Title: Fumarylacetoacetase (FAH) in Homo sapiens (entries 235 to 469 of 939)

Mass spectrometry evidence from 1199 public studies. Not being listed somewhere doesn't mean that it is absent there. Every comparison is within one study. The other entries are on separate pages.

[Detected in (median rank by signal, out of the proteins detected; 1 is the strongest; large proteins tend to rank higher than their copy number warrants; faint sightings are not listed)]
vertebra; rank 1500 of 5700 (1 study)
SKOV3-IP1 cells; rank 1600 of 6300 (1 study)
JHOC-5 cells; rank 1600 of 6900 (2 studies, 1200 to 2000)
dental pulp stem cells; rank 1300 of 4400 (1 study)
HCCLM3 cells; rank 1500 of 5800 (1 study)
neuroepithelial stem cells; rank 1100 of 3200 (1 study)
KG-1a cells; rank 1500 of 6000 (1 study)
N/TERT keratinocytes; rank 1400 of 4700 (1 study)
iPSC-derived astrocytes; rank 1600 of 6900 (3 studies, 1600 to 1700)
endometrial stromal cells; rank 710 of 1300 (1 study)
SUM159PT cells; rank 1500 of 5600 (5 studies, 1000 to 1800)
glioblastoma cells; rank 1700 of 7200 (3 studies, 1100 to 2100)
cartilage chondrocytes; rank 1100 of 3100 (1 study)
SeAx cells; rank 1200 of 3500 (1 study)
epidermis; rank 1000 of 2600 (1 study)
A431 cells; rank 1600 of 6200 (4 studies, 990 to 3100)
T47D cells; rank 1300 of 4300 (8 studies, middle half 880 to 1700)
QH cells; rank 1200 of 3500 (1 study)
cancer cell lines; rank 1700 of 6900 (2 studies)
LPS141 cells; rank 1700 of 6600 (1 study)
CaOV3 cells; rank 1500 of 5000 (1 study)
ES-2 cells; rank 1400 of 4800 (1 study)
H4 cells; rank 1500 of 5100 (1 study)
infrarenal aorta; rank 1000 of 2300 (1 study)
MOLT-16 cells; rank 1200 of 3400 (1 study)
HAP1 cells; rank 1800 of 7100 (11 studies, middle half 1500 to 2500)
kidney tubules; rank 1500 of 5000 (1 study)
femoral artery; rank 1300 of 3600 (1 study)
dentate gyrus; rank 1500 of 4900 (1 study)
HT-29 cells; rank 1800 of 7500 (5 studies, 1500 to 4600)
urine; rank 980 of 2100 (6 studies, 480 to 1600)
substantia nigra; rank 1500 of 5000 (2 studies, 1100 to 2000)
skin; rank 1300 of 3600 (8 studies, middle half 1100 to 1400)
pleura; rank 1600 of 5500 (1 study)
H1299 cells; rank 1800 of 7300 (3 studies, 1800 to 2100)
NCI-H292 cells; rank 970 of 2000 (1 study)
HFF-1 cells (Homo sapiens with Monkeypox virus); rank 1200 of 3000 (1 study)
PNT1A cells; rank 1600 of 5300 (1 study)
aortic smooth muscle cells; rank 1600 of 5300 (1 study)
left ventricle; rank 1500 of 5000 (5 studies, 1500 to 1800)
NCI-H660 cells; rank 2100 of 9500 (1 study)
MDA-MB-231-LM2 cells; rank 1600 of 5600 (1 study)
SW1463 cells; rank 2000 of 8600 (1 study)
type 2 skeletal muscle fibers; rank 960 of 1900 (1 study)
intestinal epithelial cell monolayers; rank 1600 of 5500 (1 study)
tear fluid; rank 1200 of 3100 (4 studies, 960 to 1400)
peripheral blood mononuclear cells; rank 1700 of 6100 (4 studies, 1300 to 2100)
NCH82 cells; rank 1100 of 2600 (1 study)
BLM cells; rank 1900 of 7700 (1 study)
U251 cells; rank 1600 of 5400 (3 studies, 1400 to 1800)
trigeminal ganglion; rank 1100 of 2300 (1 study)
iPSC-derived retinal pigment epithelium; rank 1900 of 7600 (1 study)
nasal secretions; rank 840 of 1400 (1 study)
THP-1 cells (Homo sapiens with Mycobacterium marinum); rank 1200 of 3100 (1 study)
white matter; rank 1400 of 3600 (3 studies, 1300 to 3000)
activated CD4+ T cells; rank 1300 of 3400 (1 study)
sonicate fluid; rank 980 of 1900 (2 studies, 410 to 1500)
monocytes; rank 1200 of 2900 (4 studies, 980 to 1400)
skin fibroblasts; rank 1500 of 4300 (8 studies, middle half 1400 to 1700)
gingival crevicular fluid (Homo sapiens with microbial community); rank 1100 of 2500 (1 study)
22Rv1 cells; rank 1600 of 5200 (7 studies, 990 to 3200)
HFF-1 cells; rank 1600 of 4700 (4 studies, 1300 to 2000)
SK-OV-3 cells; rank 1600 of 4800 (3 studies, 1500 to 1600)
Huh7 cells (Homo sapiens with SARS coronavirus); rank 1800 of 6500 (1 study)
dermal fibroblasts; rank 1700 of 5700 (9 studies, middle half 1600 to 2300)
LOUCY cells; rank 1400 of 3600 (1 study)
oral squamous cell carcinoma tissue; rank 950 of 1700 (1 study)
BxPC-3 cells; rank 1100 of 2400 (1 study)
kidney organoids; rank 1400 of 3800 (2 studies, 870 to 2000)
Hs68 cells; rank 780 of 1200 (1 study)
Huh7 xenograft tumor (Homo sapiens with Mus musculus); rank 1500 of 4400 (1 study)
fibroblasts; rank 1900 of 6800 (5 studies, 1400 to 4700)
U2OS cells; rank 1700 of 5200 (18 studies, middle half 1300 to 2000)
intestine; rank 1200 of 2600 (1 study)
amniotic fluid; rank 970 of 1700 (2 studies, 950 to 990)
retinal pigment epithelium; rank 2000 of 7100 (1 study)
Jurkat cells; rank 1800 of 6200 (17 studies, middle half 1500 to 2000)
A549 cells (Homo sapiens with Influenza A virus); rank 2000 of 7100 (4 studies, 1300 to 4400)
MCF10A cells; rank 1800 of 5600 (7 studies, 970 to 2400)
monocytes (Homo sapiens with Zika virus); rank 1300 of 2800 (1 study)
heart; rank 1600 of 4300 (2 studies, 1300 to 1800)
induced neurons; rank 2000 of 7000 (4 studies, 350 to 3300)
KGN cells; rank 1500 of 4100 (3 studies, 1100 to 1500)
lung alveoli; rank 970 of 1700 (1 study)
soleus muscle; rank 1600 of 4700 (2 studies, 1000 to 2200)
low-density neutrophils; rank 1400 of 3200 (1 study)
neural stem cells; rank 2200 of 8400 (2 studies, 1400 to 3000)
lung; rank 1600 of 4700 (7 studies, 650 to 1900)
HPNE cells; rank 1700 of 4900 (1 study)
right atrium; rank 1800 of 5200 (2 studies, 1400 to 2100)
amnion; rank 1100 of 2100 (1 study)
KM12C cells; rank 2000 of 6800 (1 study)
Expi293F cells; rank 1400 of 3400 (1 study)
liver endothelial cells; rank 2200 of 8400 (1 study)
colon; rank 1600 of 4400 (6 studies, 1000 to 2300)
SD-1 cells; rank 1800 of 5700 (1 study)
THP-1 cells (Homo sapiens with Semliki Forest virus); rank 1700 of 4900 (1 study)
differentiated neurons; rank 1400 of 3200 (1 study)
UPMM3 cells; rank 1400 of 3200 (1 study)
coronary artery endothelial cells; rank 1700 of 4800 (2 studies, 1300 to 2100)
H226 cells; rank 1400 of 3100 (1 study)
frontal cortex; rank 1800 of 5500 (2 studies, 1400 to 2200)
Caco-2 cells (Homo sapiens with Severe acute respiratory syndrome coronavirus 2); rank 1700 of 4900 (2 studies, 1300 to 2100)
WI-38 cells; rank 1200 of 2500 (1 study)
aortic valve; rank 1500 of 3800 (1 study)
cardiac fibroblasts; rank 1400 of 3200 (2 studies, 1100 to 1700)
A549 cells (Homo sapiens with Influenza B virus); rank 1800 of 5300 (1 study)
HFFF-TERT fibroblasts; rank 2100 of 6900 (2 studies, 1500 to 2600)
pancreatic tumor; rank 2300 of 8200 (2 studies, 1200 to 3400)
skeletal muscle fibers; rank 1100 of 2100 (2 studies, 1100 to 1200)
colon submucosa/wall; rank 1400 of 3000 (1 study)
exocrine pancreas parenchyma; rank 1900 of 5900 (1 study)
cultured cancer cells; rank 2300 of 8300 (1 study)
rectal cancer; rank 1600 of 4000 (1 study)
LNCaP AI cells; rank 2100 of 6700 (1 study)
alveoli; rank 950 of 1400 (1 study)
cerebral organoids; rank 2000 of 6100 (7 studies, 740 to 3300)
myotubes; rank 1800 of 4800 (1 study)
H1688 cells; rank 1200 of 2200 (1 study)
amygdala; rank 1100 of 1700 (1 study)
Huh7 cells; rank 2200 of 7600 (7 studies, 1800 to 4700)
Hep3B2.1-7 cells; rank 2100 of 6600 (1 study)
Caki-1 cells; rank 1200 of 2200 (3 studies, 700 to 1600)
uterine fluid; rank 1300 of 2400 (1 study)
T24 cells; rank 1400 of 3000 (3 studies, 840 to 1700)
ocular surface; rank 1000 of 1600 (1 study)
semen; rank 1100 of 1800 (1 study)
brain; rank 1800 of 4900 (4 studies, 1300 to 2500)
induced pluripotent stem cells; rank 2300 of 7700 (15 studies, middle half 2000 to 3400)
MCF-7 cells; rank 1900 of 5200 (24 studies, middle half 1400 to 2600)
HFFF-TERT fibroblasts (Homo sapiens with Vaccinia virus); rank 2200 of 6900 (2 studies, 1700 to 2700)
bronchial epithelial cells; rank 1900 of 5500 (1 study)
myospheres; rank 1300 of 2500 (1 study)
293T cells; rank 2300 of 7600 (1 study)
293T cells (Homo sapiens with Severe acute respiratory syndrome coronavirus 2); rank 2300 of 7600 (1 study)
OV81.2 cells; rank 2200 of 7200 (1 study)
ACH-3P cells; rank 1300 of 2600 (1 study)
MKN cells; rank 1200 of 2200 (1 study)
urinary bladder; rank 1800 of 4600 (1 study)
OCI-AML3 cells; rank 1900 of 5200 (2 studies)
VCaP cells; rank 2100 of 6300 (2 studies, 2000 to 2200)
mammary epithelial and breast cancer cell lines; rank 1700 of 4300 (1 study)
testis; rank 1600 of 3900 (2 studies, 1000 to 2300)
K029A cells; rank 2200 of 6600 (1 study)
KURAMOCHI cells; rank 1900 of 5100 (1 study)
ACHN cells; rank 1600 of 3400 (1 study)
pancreatic cancer cells; rank 2200 of 7000 (2 studies, 2000 to 2500)
TEX cells; rank 2200 of 6800 (1 study)
HEK293 Flp-In cells; rank 2500 of 8400 (1 study)
RD cells; rank 2300 of 7700 (2 studies, 1400 to 3300)
Huh7 cells (Homo sapiens with Severe acute respiratory syndrome coronavirus 2); rank 2300 of 7600 (1 study)
pancreatic stellate cells; rank 1700 of 4200 (1 study)
brain endothelial cells; rank 2500 of 8500 (1 study)
enteroids; rank 2100 of 6300 (1 study)
skeletal muscle myotubes; rank 1600 of 3600 (1 study)
skin organoid epidermis; rank 2300 of 7100 (1 study)
MOLT-4 cells; rank 2000 of 5600 (2 studies, 1700 to 2300)
OVSAHO cells; rank 1900 of 5000 (1 study)
Purkinje cells; rank 1600 of 3400 (1 study)
A375 cells; rank 2100 of 6100 (11 studies, middle half 1900 to 2400)
pancreatic stroma; rank 2000 of 5300 (1 study)
trophectoderm stem cells; rank 1500 of 3000 (1 study)
medulloblastoma tumor; rank 2500 of 8300 (1 study)
macrophages; rank 1600 of 3600 (2 studies, 1600 to 1700)
RPTEC/TERT1 cells; rank 1400 of 2700 (1 study)
colon mucosa; rank 1700 of 3700 (4 studies, 1200 to 2300)
MDA-MB-231 cells; rank 1900 of 4900 (27 studies, middle half 1700 to 2200)
intestinal organoid monolayers (Homo sapiens with microbial community); rank 2200 of 6300 (1 study)
1321N1 cells; rank 2800 of 11000 (1 study)
NCI-H1975 cells; rank 2000 of 5500 (2 studies, 1400 to 2600)
HEK293T cells; rank 2100 of 5600 (38 studies, middle half 1600 to 2500)
SiHa cells (Homo sapiens with Human papillomavirus type 16); rank 1700 of 3900 (1 study)
DLD-1 cells; rank 2700 of 9300 (2 studies, 2000 to 3400)
QBI-293 cells; rank 2300 of 7000 (1 study)
podocytes; rank 1400 of 2400 (1 study)
Huh-7 Lunet cells; rank 1400 of 2700 (1 study)
ARPE-19 cells; rank 2300 of 6600 (2 studies, 1400 to 3100)
A431/CCKBR cells; rank 1600 of 3500 (1 study)
organotypic epidermis; rank 2300 of 6700 (1 study)
CFPAC-1 cells; rank 1300 of 2200 (2 studies)
NCI-H838 cells; rank 1600 of 3100 (1 study)
keratinocytes; rank 1800 of 4000 (5 studies, 1200 to 2900)
bronchial epithelial cells (Homo sapiens with Severe acute respiratory syndrome coronavirus 2); rank 2100 of 5400 (1 study)
myoblasts; rank 1600 of 3400 (1 study)
pancreatic islets; rank 1900 of 4700 (3 studies, 1200 to 2700)
occipital artery; rank 1800 of 4200 (1 study)
foreskin fibroblasts; rank 1500 of 3000 (3 studies, 1500 to 3000)
ABC-1 cells; rank 1600 of 3300 (1 study)
dorsolateral prefrontal cortex; rank 1500 of 2800 (1 study)
cardiac organoids; rank 2100 of 5200 (2 studies, 1900 to 2200)
fibroblasts (Homo sapiens with Murine respirovirus); rank 2400 of 7300 (1 study)
Huh7 cells (Homo sapiens with Zika virus); rank 1200 of 1800 (1 study)
SQ20B cells; rank 1600 of 3200 (1 study)
Huh7 cells (Homo sapiens with MERS coronavirus); rank 2400 of 6900 (1 study)
PANC-1 and stellate cell co-culture; rank 1300 of 2200 (1 study)
pancreatic neuroendocrine neoplasm; rank 2400 of 7000 (1 study)
MDA-MB-435 cells; rank 1300 of 2000 (1 study)
glioblastoma stem cells; rank 1700 of 3400 (1 study)
colorectal tumor; rank 2000 of 5100 (4 studies, 1600 to 3500)
type 1 skeletal muscle fibers; rank 1200 of 1900 (1 study)
MCF7 and T47D cells; rank 2500 of 7400 (1 study)
cultured breast cell line; rank 2400 of 6900 (1 study)
triple-negative breast cancer cells; rank 1400 of 2300 (1 study)
KMS-34 cells; rank 2000 of 4700 (1 study)
A549 cells; rank 2300 of 6500 (24 studies, middle half 1700 to 3100)
iPSC-derived astrocytes (Homo sapiens with JC polyomavirus); rank 2500 of 7600 (1 study)
HFFF2 cells; rank 2400 of 6700 (1 study)
mature monocyte-derived dendritic cells (Homo sapiens with human herpesvirus 2); rank 1800 of 3800 (1 study)
OECM-1 cells; rank 2400 of 6700 (1 study)
urothelial tumor cells; rank 1800 of 3700 (1 study)
cerebellum; rank 1700 of 3500 (4 studies, 1200 to 2200)
iPSC-derived midbrain dopaminergic neurons; rank 2400 of 6800 (2 studies, 2100 to 2700)
TT cells; rank 2600 of 8100 (1 study)
pancreatic duct-like organoids; rank 2100 of 5200 (2 studies, 1800 to 2400)
meninges; rank 1500 of 2800 (2 studies)
induced regulatory T cells; rank 1700 of 3500 (1 study)
epidermis of skin equivalent; rank 1800 of 3700 (1 study)
prefrontal cortex; rank 2100 of 5100 (2 studies, 640 to 3500)
valve interstitial cells; rank 2500 of 7600 (1 study)
bone marrow mesenchymal stromal cells; rank 2000 of 4800 (2 studies, 1500 to 2600)
CCRF-CEM cells; rank 1800 of 3600 (1 study)
iPSC-derived cardiomyocyte differentiation culture; rank 1900 of 4400 (1 study)
spleen; rank 1700 of 3200 (1 study)
HFF-1 cells (Homo sapiens with Human betaherpesvirus 5); rank 2100 of 5100 (1 study)
Capan-2 cells; rank 1800 of 3600 (2 studies, 1300 to 2300)
HFFF-TERT fibroblasts (Homo sapiens with Human betaherpesvirus 5); rank 2500 of 7000 (2 studies, 1700 to 3200)
HPDE cells; rank 1500 of 2500 (1 study)
endothelial colony forming cells; rank 2700 of 8300 (1 study)
bronchial epithelial cells (Homo sapiens with Severe acute respiratory syndrome-related coronavirus); rank 2200 of 5400 (1 study)
1BR3-hTERT cells; rank 2500 of 7400 (1 study)
Calu-3 cells (Homo sapiens with Severe acute respiratory syndrome coronavirus 2); rank 2600 of 7400 (4 studies, 1700 to 5100)
stratum corneum; rank 1800 of 3500 (1 study)
blood outgrowth endothelial cells; rank 2700 of 8300 (1 study)
lung endothelial cells; rank 2800 of 8500 (1 study)
myoblasts (Homo sapiens with Zika virus); rank 1700 of 3300 (1 study)